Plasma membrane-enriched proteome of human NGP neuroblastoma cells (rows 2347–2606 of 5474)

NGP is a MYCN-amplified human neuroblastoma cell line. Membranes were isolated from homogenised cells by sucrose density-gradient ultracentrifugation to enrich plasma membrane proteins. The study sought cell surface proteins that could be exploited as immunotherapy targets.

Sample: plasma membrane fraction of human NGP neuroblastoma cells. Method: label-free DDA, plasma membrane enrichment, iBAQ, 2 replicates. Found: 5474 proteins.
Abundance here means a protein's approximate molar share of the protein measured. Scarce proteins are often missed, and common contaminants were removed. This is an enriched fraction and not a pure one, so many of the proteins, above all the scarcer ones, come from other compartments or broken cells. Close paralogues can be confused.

rank,symbol,description,amount (ppm),seen in,annotated in
2347,CAMLG,Guided entry of tail-anchored proteins factor CAMLG,28,2/2,endoplasmic reticulum
2348,WIPI2,WD repeat domain phosphoinositide-interacting protein 2,28,2/2,preautophagosomal structure membrane
2349,SRPK1,SRSF protein kinase 1,28,2/2,cytoplasm and nucleus
2350,ADD2,Beta-adducin,28,2/2,cytoplasm and cytoskeleton
2351,UBIAD1,UbiA prenyltransferase domain-containing protein 1,28,2/2,endoplasmic reticulum and Golgi
2352,MVB12B,Multivesicular body subunit 12B,28,2/2,endosome and late endosome membrane
2353,FDFT1,Squalene synthase,28,2/2,endoplasmic reticulum
2354,SLC6A6,Sodium- and chloride-dependent taurine transporter,28,2/2,cell membrane
2355,SLC35E1,Solute carrier family 35 member E1,28,2/2,membrane
2356,AATF,Protein AATF,28,2/2,nucleus and nucleolus
2357,SFXN3,Sideroflexin-3,28,2/2,mitochondrion
2358,GSK3B,Glycogen synthase kinase-3 beta,28,2/2,cytoplasm and nucleus
2359,KCNB2,Potassium voltage-gated channel subfamily B member 2,28,2/2,cell membrane and perikaryon
2360,HGSNAT,Heparan-alpha-glucosaminide N-acetyltransferase,28,2/2,lysosome
2361,PPP2R5C,Serine/threonine-protein phosphatase 2A 56 kDa regulatory subunit gamma isoform,28,2/2,nucleus and chromosome
2362,CORO1B,Coronin-1B,28,2/2,cytoplasm and cytoskeleton
2363,ACO2,"Aconitate hydratase, mitochondrial",28,2/2,mitochondrion
2364,HSPA13,Heat shock 70 kDa protein 13,28,2/2,microsome and endoplasmic reticulum
2365,WDR89,WD repeat-containing protein 89,28,2/2,
2366,CALCOCO2,Calcium-binding and coiled-coil domain-containing protein 2,28,2/2,cytoplasm and perinuclear region
2367,PHF6,PHD finger protein 6,28,2/2,nucleus and nucleolus
2368,SLC25A24,Mitochondrial adenyl nucleotide antiporter SLC25A24,28,2/2,mitochondrion
2369,APOO,MICOS complex subunit MIC26,28,2/2,mitochondrion and secreted
2370,SYPL1,Synaptophysin-like protein 1,28,2/2,cytoplasmic vesicle membrane and melanosome
2371,AQR,RNA helicase aquarius,27,2/2,nucleus and nucleoplasm
2372,RBM42,RNA-binding protein 42,27,2/2,nucleus and cytoplasm
2373,CPSF7,Cleavage and polyadenylation specificity factor subunit 7,27,2/2,nucleus and cytoplasm
2374,YLPM1,YLP motif-containing protein 1,27,2/2,nucleus
2375,SLC12A7,Solute carrier family 12 member 7,27,2/2,cell membrane
2376,NUP54,Nucleoporin p54,27,2/2,nucleus and nuclear pore complex
2377,UBE2G1,Ubiquitin-conjugating enzyme E2 G1,27,2/2,
2378,SLC6A17,Sodium-dependent neutral amino acid transporter SLC6A17,27,2/2,cytoplasmic vesicle and secretory vesicle
2379,TMEM243,Transmembrane protein 243,27,2/2,membrane
2380,MRPL50,Large ribosomal subunit protein mL50,27,2/2,mitochondrion
2381,MON1B,Vacuolar fusion protein MON1 homolog B,27,2/2,
2382,PM20D2,Xaa-Arg dipeptidase,27,2/2,
2383,DOCK7,Dedicator of cytokinesis protein 7,27,2/2,cell projection and axon
2384,SHOC2,Leucine-rich repeat protein SHOC-2,27,2/2,cytoplasm and nucleus
2385,MLXIP,MLX-interacting protein,27,2/2,cytoplasm and nucleus
2386,NMNAT2,Nicotinamide/nicotinic acid mononucleotide adenylyltransferase 2,27,2/2,Golgi and cytoplasmic vesicle membrane
2387,EXOC7,Exocyst complex component 7,27,2/2,cytoplasm and cytosol
2388,HEATR1,HEAT repeat-containing protein 1,27,2/2,nucleus and nucleolus
2389,BPNT1,"3'(2'),5'-bisphosphate nucleotidase 1",27,2/2,
2390,RRP9,U3 small nucleolar RNA-interacting protein 2,27,2/2,nucleus and nucleolus
2391,ZNF326,DBIRD complex subunit ZNF326,27,2/2,nucleus
2392,ARSB,Arylsulfatase B,27,2/2,lysosome and cell surface
2393,SCCPDH,Saccharopine dehydrogenase-like oxidoreductase,27,2/2,
2394,UNC5C,Netrin receptor UNC5C,27,2/2,cell membrane and cell surface
2395,NSA2,Ribosome biogenesis protein NSA2 homolog,27,2/2,nucleus and nucleolus
2396,SLC4A8,Electroneutral sodium bicarbonate exchanger 1,27,2/2,apical cell membrane and basolateral cell membrane
2397,OGDH,2-oxoglutarate dehydrogenase complex component E1,27,2/2,mitochondrion and nucleus
2398,RAB8B,Ras-related protein Rab-8B,26,2/2,cell membrane and cytoplasmic vesicle
2399,GALNT16,Polypeptide N-acetylgalactosaminyltransferase 16,26,2/2,Golgi
2400,CRYZ,Quinone oxidoreductase,26,2/2,cytoplasm
2401,PODXL,Podocalyxin,26,2/2,apical cell membrane and cell projection
2402,GRHPR,Glyoxylate reductase/hydroxypyruvate reductase,26,2/2,
2403,SLC39A9,Zinc transporter ZIP9,26,2/2,Golgi and cell membrane
2404,TMEM104,Transmembrane protein 104,26,2/2,membrane
2405,VAC14,Protein VAC14 homolog,26,2/2,endosome membrane and microsome membrane
2406,DPH2,2-(3-amino-3-carboxypropyl)histidine synthase subunit 2,26,2/2,
2407,NUP214,Nuclear pore complex protein Nup214,26,2/2,nucleus and nuclear pore complex
2408,CORO1A,Coronin-1A,26,2/2,cytoplasm and cytoskeleton
2409,NAA15,"N-alpha-acetyltransferase 15, NatA auxiliary subunit",26,2/2,cytoplasm and nucleus
2410,C8orf33,UPF0488 protein C8orf33,26,2/2,
2411,LRRC8D,Volume-regulated anion channel subunit LRRC8D,26,2/2,cell membrane and endoplasmic reticulum
2412,SPNS2,Sphingosine-1-phosphate transporter SPNS2,26,2/2,cell membrane and endosome membrane
2413,SYAP1,Synapse-associated protein 1,26,2/2,cytoplasm and perinuclear region
2414,DARS2,"Aspartate--tRNA ligase, mitochondrial",26,2/2,mitochondrion
2415,ELP2,Elongator complex protein 2,26,2/2,cytoplasm and nucleus
2416,ALDH9A1,4-trimethylaminobutyraldehyde dehydrogenase,26,2/2,cytoplasm and cytosol
2417,RCE1,CAAX prenyl protease 2,26,2/2,endoplasmic reticulum
2418,TMEM214,Transmembrane protein 214,26,2/2,endoplasmic reticulum
2419,TIMM29,Mitochondrial import inner membrane translocase subunit Tim29,26,2/2,mitochondrion
2420,MEX3A,RNA-binding protein MEX3A,26,2/2,cytoplasm and nucleus
2421,HINT2,Adenosine 5'-monophosphoramidase HINT2,26,2/2,mitochondrion
2422,MAK16,Protein MAK16 homolog,26,2/2,nucleus and nucleolus
2423,KLHDC7B,Kelch domain-containing protein 7B,26,2/2,
2424,CNTN4,Contactin-4,26,2/2,cell membrane and secreted
2425,DIP2B,Disco-interacting protein 2 homolog B,26,2/2,cell projection and dendrite
2426,BROX,BRO1 domain-containing protein BROX,26,2/2,nucleus
2427,AGFG1,Arf-GAP domain and FG repeat-containing protein 1,26,2/2,nucleus and cytoplasmic vesicle
2428,SKIC3,Superkiller complex protein 3,26,2/2,cytoplasm and nucleus
2429,TOM1,Target of Myb1 membrane trafficking protein,26,2/2,cytoplasm and endosome membrane
2430,SYVN1,E3 ubiquitin-protein ligase synoviolin,26,2/2,endoplasmic reticulum
2431,ERLEC1,Endoplasmic reticulum lectin 1,26,2/2,endoplasmic reticulum
2432,DHX36,ATP-dependent DNA/RNA helicase DHX36,26,2/2,nucleus and cytoplasm
2433,CCDC22,Coiled-coil domain-containing protein 22,25,2/2,endosome and cytoplasm
2434,SLC37A3,Sugar phosphate exchanger 3,25,2/2,endoplasmic reticulum and lysosome
2435,DNM1,Dynamin-1,25,2/2,cell membrane and membrane
2436,ATXN7L3B,Ataxin-7-like protein 3B,25,2/2,cytoplasm
2437,PVR,Poliovirus receptor,25,2/2,cell membrane and secreted
2438,GNG7,Guanine nucleotide-binding protein G(I)/G(S)/G(O) subunit gamma-7,25,2/2,cell membrane
2439,PYGB,"Glycogen phosphorylase, brain form",25,2/2,
2440,QPCTL,Glutaminyl-peptide cyclotransferase-like protein,25,2/2,Golgi
2441,COG6,Conserved oligomeric Golgi complex subunit 6,25,2/2,Golgi
2442,OSBPL1A,Oxysterol-binding protein-related protein 1,25,2/2,late endosome
2443,MYDGF,Myeloid-derived growth factor,25,1/2,secreted and endoplasmic reticulum
2444,MTCL3,Microtubule cross-linking factor 3,25,2/2,membrane
2445,TBC1D20,TBC1 domain family member 20,25,2/2,membrane
2446,SMPD3,Sphingomyelin phosphodiesterase 3,25,2/2,Golgi and cell membrane
2447,RNF114,E3 ubiquitin-protein ligase RNF114,25,2/2,cytoplasm and nucleus
2448,CTPS2,CTP synthase 2,25,2/2,
2449,GALK1,Galactokinase,25,2/2,
2450,MFSD4B,Sodium-dependent glucose transporter 1,25,2/2,apical cell membrane
2451,SLC25A10,Mitochondrial dicarboxylate carrier,25,2/2,mitochondrion
2452,SPRED2,"Sprouty-related, EVH1 domain-containing protein 2",25,2/2,cell membrane and cytoplasmic vesicle
2453,SLC6A9,Sodium- and chloride-dependent glycine transporter 1,25,2/2,cell membrane
2454,SLC25A15,Mitochondrial ornithine transporter 1,25,2/2,mitochondrion
2455,LIMA1,LIM domain and actin-binding protein 1,25,2/2,cytoplasm and cell junction
2456,NDUFA11,NADH dehydrogenase [ubiquinone] 1 alpha subcomplex subunit 11,25,2/2,mitochondrion
2457,RBM27,RNA-binding protein 27,25,2/2,cytoplasm and nucleus
2458,ASPH,Aspartyl/asparaginyl beta-hydroxylase,25,2/2,endoplasmic reticulum and sarcoplasmic reticulum membrane
2459,NACA,"Nascent polypeptide-associated complex subunit alpha, muscle-specific form",25,2/2,cytoplasm and nucleus
2460,ORAI2,Protein orai-2,25,2/2,cell membrane
2461,KBTBD6,Kelch repeat and BTB domain-containing protein 6,25,2/2,cytoplasm and nucleus
2462,GID8,Glucose-induced degradation protein 8 homolog,25,2/2,cytoplasm and nucleus
2463,TMEM209,Transmembrane protein 209,25,2/2,membrane and nucleus
2464,ANKS1A,Ankyrin repeat and SAM domain-containing protein 1A,25,2/2,cytoplasm and cell projection
2465,EPHA4,Ephrin type-A receptor 4,25,2/2,cell membrane and cell projection
2466,PTPA,Serine/threonine-protein phosphatase 2A activator,25,2/2,cytoplasm and nucleus
2467,DPY30,Protein dpy-30 homolog,25,2/2,nucleus and Golgi
2468,CSTF2,Cleavage stimulation factor subunit 2,25,2/2,nucleus
2469,FLAD1,FAD synthase,25,2/2,mitochondrion and cytoplasm
2470,UBFD1,Ubiquitin domain-containing protein UBFD1,25,2/2,
2471,PPM1G,Protein phosphatase 1G,25,2/2,cytoplasm and membrane
2472,DCTN4,Dynactin subunit 4,25,2/2,cytoplasm and cytoskeleton
2473,CUL2,Cullin-2,25,2/2,nucleus
2474,RAB29,Ras-related protein Rab-7L1,25,2/2,cell membrane and cytoplasm
2475,PDIA5,Protein disulfide-isomerase A5,25,2/2,endoplasmic reticulum
2476,RNH1,Ribonuclease inhibitor,25,2/2,cytoplasm and nucleus
2477,ERN1,Serine/threonine-protein kinase/endoribonuclease IRE1,25,2/2,endoplasmic reticulum
2478,CSNK1A1/CSNK1A1L,Casein kinase I isoform alpha,25,2/2,cytoplasm and cytoskeleton
2479,IFIT5,Interferon-induced protein with tetratricopeptide repeats 5,25,2/2,cell projection and ruffle membrane
2480,DNAJB1,DnaJ homolog subfamily B member 1,25,2/2,cytoplasm and nucleus
2481,PPP6R3,Serine/threonine-protein phosphatase 6 regulatory subunit 3,25,2/2,cytoplasm and nucleus
2482,DHRS13,Dehydrogenase/reductase SDR family member 13,25,2/2,secreted
2483,GOLM2,Protein GOLM2,25,2/2,membrane
2484,TTYH2,Protein tweety homolog 2,24,2/2,cell membrane
2485,MFSD5,Molybdate-anion transporter,24,2/2,cell membrane
2486,ZDHHC13,Palmitoyltransferase ZDHHC13,24,2/2,Golgi and cytoplasmic vesicle membrane
2487,ZYX,Zyxin,24,2/2,cytoplasm and cytoskeleton
2488,ARMT1,Damage-control phosphatase ARMT1,24,2/2,
2489,PTBP3,Polypyrimidine tract-binding protein 3,24,2/2,
2490,POLR1D,DNA-directed RNA polymerases I and III subunit RPAC2,24,2/2,nucleus and nucleolus
2491,ATG4B,Cysteine protease ATG4B,24,2/2,cytoplasm and cytosol
2492,LRCH2,Leucine-rich repeat and calponin homology domain-containing protein 2,24,2/2,
2493,IGFBP2,Insulin-like growth factor-binding protein 2,24,2/2,secreted
2494,ARPC5L,Actin-related protein 2/3 complex subunit 5-like protein,24,2/2,cytoplasm and cytoskeleton
2495,COMMD2,COMM domain-containing protein 2,24,2/2,cytoplasm
2496,DLD,"Dihydrolipoyl dehydrogenase, mitochondrial",24,2/2,mitochondrion and nucleus
2497,MEAF6,Chromatin modification-related protein MEAF6,24,1/2,nucleus and nucleolus
2498,PLPPR4,Phospholipid phosphatase-related protein type 4,24,2/2,postsynaptic density membrane
2499,VPS26C,Vacuolar protein sorting-associated protein 26C,24,2/2,endosome
2500,CTBP1,C-terminal-binding protein 1,24,2/2,cytoplasm and nucleus
2501,THOC6,THO complex subunit 6,24,2/2,nucleus
2502,PPME1,Protein phosphatase methylesterase 1,24,2/2,
2503,RGMB,Repulsive guidance molecule B,24,2/2,cell membrane and membrane raft
2504,PCK2,"Phosphoenolpyruvate carboxykinase [GTP], mitochondrial",24,2/2,mitochondrion
2505,SEPTIN5,Septin-5,24,2/2,cytoplasm and cytoskeleton
2506,ERG28,Ergosterol biosynthetic protein 28 homolog,24,1/2,endoplasmic reticulum
2507,PRKCI,Protein kinase C iota type,24,2/2,cytoplasm and membrane
2508,BAX,Apoptosis regulator BAX,24,2/2,mitochondrion and cytoplasm
2509,PACSIN2,Protein kinase C and casein kinase substrate in neurons protein 2,24,2/2,cytoplasm and cytoskeleton
2510,RSRC2,Arginine/serine-rich coiled-coil protein 2,24,2/2,
2511,ELP1,Elongator complex protein 1,24,2/2,cytoplasm and nucleus
2512,ASMTL,Probable bifunctional dTTP/UTP pyrophosphatase/methyltransferase protein,24,2/2,
2513,HAT1,Histone acetyltransferase type B catalytic subunit,24,2/2,nucleus and mitochondrion
2514,RUSF1,RUS family member 1,24,2/2,membrane
2515,RPS19BP1,Active regulator of SIRT1,24,1/2,nucleus and nucleolus
2516,ARMC10,Armadillo repeat-containing protein 10,24,2/2,endoplasmic reticulum and mitochondrion
2517,GPR107,Protein GPR107,24,2/2,cell membrane and Golgi
2518,MCU,"Calcium uniporter protein, mitochondrial",24,2/2,mitochondrion
2519,GPAT4,Glycerol-3-phosphate acyltransferase 4,24,2/2,endoplasmic reticulum
2520,GPSM1,G-protein-signaling modulator 1,24,2/2,cytoplasm and cytosol
2521,MCM2,DNA replication licensing factor MCM2,24,2/2,nucleus and chromosome
2522,NXT1,NTF2-related export protein 1,24,1/2,nucleus and cytoplasm
2523,RMDN1,Regulator of microtubule dynamics protein 1,23,2/2,cytoplasm and cytoskeleton
2524,BRK1,Protein BRICK1,23,2/2,cytoplasm and cytoskeleton
2525,DNAJC8,DnaJ homolog subfamily C member 8,23,2/2,nucleus
2526,MTX1,Metaxin-1,23,2/2,membrane and mitochondrion
2527,NOC4L,Nucleolar complex protein 4 homolog,23,2/2,nucleus and nucleolus
2528,YIPF2,Protein YIPF2,23,2/2,Golgi and late endosome membrane
2529,FLII,Protein flightless-1 homolog,23,2/2,nucleus and cytoplasm
2530,AASDHPPT,L-aminoadipate-semialdehyde dehydrogenase-phosphopantetheinyl transferase,23,2/2,cytoplasm and cytosol
2531,HSD17B7,3-keto-steroid reductase/17-beta-hydroxysteroid dehydrogenase 7,23,2/2,endoplasmic reticulum
2532,SLC25A17,Peroxisomal membrane protein PMP34,23,2/2,cytoplasm and peroxisome
2533,DPP3,Dipeptidyl peptidase 3,23,2/2,cytoplasm and cytosol
2534,CANT1,Soluble calcium-activated nucleotidase 1,23,2/2,endoplasmic reticulum and Golgi
2535,NMNAT1,Nicotinamide/nicotinic acid mononucleotide adenylyltransferase 1,23,2/2,nucleus
2536,JTB,Protein JTB,23,2/2,membrane and mitochondrion
2537,MGAT2,"Alpha-1,6-mannosyl-glycoprotein 2-beta-N-acetylglucosaminyltransferase",23,2/2,Golgi
2538,IPO11,Importin-11,23,2/2,cytoplasm and nucleus
2539,DMAC1,Distal membrane-arm assembly complex protein 1,23,2/2,mitochondrion
2540,P4HA1,Prolyl 4-hydroxylase subunit alpha-1,23,2/2,endoplasmic reticulum
2541,WDR82,WD repeat-containing protein 82,23,2/2,nucleus and chromosome
2542,CRK,Adapter molecule crk,23,2/2,cytoplasm and cell membrane
2543,METTL1,tRNA (guanine-N(7)-)-methyltransferase,23,2/2,nucleus
2544,NDUFA6,NADH dehydrogenase [ubiquinone] 1 alpha subcomplex subunit 6,23,2/2,mitochondrion
2545,NPDC1,Neural proliferation differentiation and control protein 1,23,2/2,membrane
2546,RIOX2,Ribosomal oxygenase 2,23,2/2,nucleus and nucleolus
2547,ZDHHC17,Palmitoyltransferase ZDHHC17,23,2/2,Golgi and cytoplasmic vesicle membrane
2548,DUSP12,Dual specificity protein phosphatase 12,23,2/2,nucleus and cytoplasm
2549,NDUFV2,"NADH dehydrogenase [ubiquinone] flavoprotein 2, mitochondrial",23,2/2,mitochondrion
2550,RBM15,RNA-binding protein 15,23,2/2,nucleus and nucleoplasm
2551,PNPO,Pyridoxine-5'-phosphate oxidase,23,2/2,
2552,SENP3,Sentrin-specific protease 3,23,2/2,nucleus and nucleolus
2553,MAPRE2,Microtubule-associated protein RP/EB family member 2,23,2/2,cytoplasm and cytoskeleton
2554,RHBDD1,Rhomboid-related protein 4,23,2/2,endoplasmic reticulum and mitochondrion
2555,IKBIP,Inhibitor of nuclear factor kappa-B kinase-interacting protein,23,2/2,endoplasmic reticulum
2556,DHX57,Putative ATP-dependent RNA helicase DHX57,23,2/2,
2557,CNTNAP1,Contactin-associated protein 1,23,2/2,membrane and cell junction
2558,LIN28B,Protein lin-28 homolog B,23,2/2,nucleus and nucleolus
2559,CNTN2,Contactin-2,23,2/2,cell membrane
2560,MREG,Melanoregulin,23,2/2,apical cell membrane and melanosome membrane
2561,NCAPH,Condensin complex subunit 2,23,2/2,nucleus and cytoplasm
2562,SNW1,SNW domain-containing protein 1,22,2/2,nucleus
2563,RECQL,ATP-dependent DNA helicase Q1,22,2/2,nucleus
2564,SON,Protein SON,22,2/2,nucleus
2565,SAMD8,Sphingomyelin synthase-related protein 1,22,1/2,endoplasmic reticulum
2566,MTFP1,Mitochondrial fission process protein 1,22,2/2,mitochondrion
2567,DRG2,Developmentally-regulated GTP-binding protein 2,22,2/2,nucleus and cytoplasm
2568,GHDC,GH3 domain-containing protein,22,2/2,endoplasmic reticulum and nucleus
2569,NUP37,Nucleoporin Nup37,22,2/2,chromosome and centromere
2570,PEF1,Peflin,22,2/2,cytoplasm and endoplasmic reticulum
2571,NCALD,Neurocalcin-delta,22,2/2,
2572,HEXA,Beta-hexosaminidase subunit alpha,22,2/2,lysosome
2573,WDR54,WD repeat-containing protein 54,22,1/2,vesicle and cytoplasm
2574,ATP2B4,Plasma membrane calcium-transporting ATPase 4,22,2/2,cell membrane and cell projection
2575,GBF1,Golgi-specific brefeldin A-resistance guanine nucleotide exchange factor 1,22,2/2,Golgi and endoplasmic reticulum
2576,SLC29A1,Equilibrative nucleoside transporter 1,22,2/2,basolateral cell membrane and apical cell membrane
2577,TMX2,Thioredoxin-related transmembrane protein 2,22,2/2,endoplasmic reticulum and mitochondrion
2578,NAE1,NEDD8-activating enzyme E1 regulatory subunit,22,2/2,cell membrane
2579,PPT2,Lysosomal thioesterase PPT2,22,2/2,lysosome
2580,STK39,STE20/SPS1-related proline-alanine-rich protein kinase,22,2/2,cytoplasm and nucleus
2581,RBM12,RNA-binding protein 12,22,2/2,nucleus
2582,MRPL37,Large ribosomal subunit protein mL37,22,2/2,mitochondrion
2583,GABARAP/GABARAPL1,Gamma-aminobutyric acid receptor-associated protein,22,1/2,cytoplasmic vesicle and autophagosome membrane
2584,SLC43A1,Large neutral amino acids transporter small subunit 3,22,2/2,cell membrane and apical cell membrane
2585,TMEM259,Membralin,22,2/2,endoplasmic reticulum
2586,KRR1,KRR1 small subunit processome component homolog,22,2/2,nucleus and nucleolus
2587,WASHC2C,WASH complex subunit 2C,22,2/2,early endosome membrane and cell membrane
2588,RPIA,Ribose-5-phosphate isomerase,22,2/2,
2589,CLMP,CXADR-like membrane protein,22,2/2,cell junction and tight junction
2590,TSNAX,Translin-associated protein X,22,2/2,cytoplasm and perinuclear region
2591,GTF3C2,General transcription factor 3C polypeptide 2,22,2/2,nucleus
2592,YEATS4,YEATS domain-containing protein 4,22,2/2,nucleus
2593,JAG2,Protein jagged-2,22,2/2,membrane
2594,NF2,Merlin,22,2/2,cell projection and filopodium membrane
2595,CAT,Catalase,22,2/2,peroxisome
2596,PUM1,Pumilio homolog 1,22,2/2,cytoplasm and p-body
2597,PCNP,PEST proteolytic signal-containing nuclear protein,22,2/2,nucleus
2598,MBNL2,Muscleblind-like protein 2,22,2/2,nucleus and cytoplasm
2599,R3HDM4,R3H domain-containing protein 4,22,2/2,nucleus
2600,SNX11,Sorting nexin-11,22,2/2,cell membrane and endosome
2601,VPS25,Vacuolar protein-sorting-associated protein 25,22,2/2,cytoplasm and endosome membrane
2602,SQSTM1,Sequestosome-1,21,2/2,cytoplasmic vesicle and autophagosome
2603,NOL6,Nucleolar protein 6,21,2/2,nucleus and nucleolus
2604,ABTB3,Ankyrin repeat- and BTB/POZ domain-containing protein 3,21,2/2,membrane
2605,DNAJC16,DnaJ homolog subfamily C member 16,21,2/2,endoplasmic reticulum
2606,EIF4E,Eukaryotic translation initiation factor 4E,21,2/2,cytoplasm and p-body